== TMTC2 (Protein O-mannosyl-transferase TMTC2), Homo sapiens ==

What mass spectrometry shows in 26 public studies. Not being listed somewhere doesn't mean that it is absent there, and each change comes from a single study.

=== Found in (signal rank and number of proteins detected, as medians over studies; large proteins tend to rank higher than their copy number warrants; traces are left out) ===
iPSC-derived neural cells — no. 3200 of 8300 (1 study)
MD55A3 cells — no. 4200 of 7700 (1 study)
SK-MEL-2 cells — no. 4500 of 8000 (1 study)
D283 Med cells — no. 5200 of 9600 (1 study)
MCF-7 cells — no. 4700 of 7800 (1 study)
HAP1 cells — no. 4500 of 7100 (1 study)
WM239A cells — no. 4900 of 7200 (1 study)
SU.86.86 cells — no. 5400 of 7900 (1 study)
A375 cells — no. 5600 of 8500 (2 studies, 5400 to 5900)
SK-MEL-28 cells — no. 6700 of 11000 (1 study)

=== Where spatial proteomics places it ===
endoplasmic reticulum membrane — HEK293 cells

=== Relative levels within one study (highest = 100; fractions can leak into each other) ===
HCC70 cells 100, HCC1954 cells 89, HCC1937 cells 82, HCC1569 cells 81, down to BT-549 cells 57
MCF7 cells 100, HCC1143 cells 95, HCC1419 cells 94, SUM149PT cells 77, down to MDA-MB-157 cells 49
fractions of HEK293T cells: REEP5-positive ER membrane vesicles 100, microsomes 15, whole 7
fractions of HEK293T cells: SEC61b-positive ER membrane vesicles 100, microsomes 19, whole 9

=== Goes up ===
day 43 vs day 0 of differentiation — human cerebral organoids derived from stem cells — 1.8-fold (n=4)
day 70 vs day 0 of differentiation — human cerebral organoids derived from stem cells — 2.1-fold (n=4)
day 120 vs day 0 of differentiation — human cerebral organoids derived from stem cells — 2-fold (n=4)
14 days of differentiation (PBS) vs undifferentiated — human neural stem cells differentiated in culture for 14 days vs human neural stem cells in culture — 1.6-fold (n=3)
day 1 vs day 0 of neuronal differentiation — H9 human embryonic stem cells differentiating into induced neurons by NGN2 induction — 1.5-fold (n=2)
day 2 vs day 0 of neuronal differentiation — H9 human embryonic stem cells differentiating into induced neurons by NGN2 induction — 2.5-fold (n=2)
day 4 vs day 0 of neuronal differentiation — H9 human embryonic stem cells differentiating into induced neurons by NGN2 induction — 3.1-fold (n=2)
day 6 vs day 0 of neuronal differentiation — H9 human embryonic stem cells differentiating into induced neurons by NGN2 induction — 4.4-fold (n=2); this study has 3 more such comparisons
day 7 of neuronal induction vs undifferentiated iPSCs — human iPSC-derived cells carrying doxycycline-inducible NGN2, cultured feeder-free — quantified only in Day 7 neurons (n=3)
day 14 of neuronal induction vs undifferentiated iPSCs — human iPSC-derived cells carrying doxycycline-inducible NGN2, cultured feeder-free — quantified only in Day 14 neurons (n=3)
day 17 of differentiation vs day 0 — human induced pluripotent stem cells differentiated into keratinocytes in culture — quantified only in Day 17 (n=5)
day 3 of neuronal differentiation vs undifferentiated iPSCs — human KOLF2.1J iPSCs differentiated into neurons in culture — 1.6-fold (n=5)
day 7 of neuronal differentiation vs undifferentiated iPSCs — human KOLF2.1J iPSCs differentiated into neurons in culture — 4-fold (n=5)
day 10 of neuronal differentiation vs undifferentiated iPSCs — human KOLF2.1J iPSCs differentiated into neurons in culture — 3.5-fold (n=5)
day 14 of neuronal differentiation vs undifferentiated iPSCs — human KOLF2.1J iPSCs differentiated into neurons in culture — 4.2-fold (n=5); this study has 2 more such comparisons
day 5 vs day 3 of doxycycline-induced NGN3 differentiation — human NGN3-inducible iPSC-derived neurons (NGN3m line) differentiated in culture — quantified only in Day 5 (n=3)
pitavastatin (24 h) vs DMSO, in LacZ-expressing cells — chronically BRAF-inhibitor adapted human K029A melanoma cells — 1.4-fold (n=3)
compound T (48 h) vs DMSO — human LNCaP cells — 1.7-fold (n=3)
day 3 vs day 0 of neuronal induction, 2D culture — human ReNcell neural stem cells differentiated into neurons — 2-fold (n=2)
day 8 vs day 0 of neuronal induction, 2D culture — human ReNcell neural stem cells differentiated into neurons — 1.6-fold (n=2)
day 3 vs day 0 of neuronal induction, 3D culture — human ReNcell neural stem cells differentiated into neurons — 1.7-fold (n=2)
day 8 vs day 0 of neuronal induction, 3D culture — human ReNcell neural stem cells differentiated into neurons — 1.5-fold (n=2)
day 18 vs day 0 of neuronal induction, 3D culture — human ReNcell neural stem cells differentiated into neurons — 1.5-fold (n=2)
differentiated vs undifferentiated, wild type — human SH-SY5Y neuroblastoma cells — 4.3-fold (n=3)
heterozygous USP7 knockout vs wild type, undifferentiated — human SH-SY5Y neuroblastoma cells — 2-fold (n=3)
FT671 vs DMSO, undifferentiated — human SH-SY5Y neuroblastoma cells — quantified only in Undiff FT671 (n=3)
differentiation for 10 days vs undifferentiated, wild type — human SH-SY5Y neuroblastoma cells — 1.9-fold (n=3)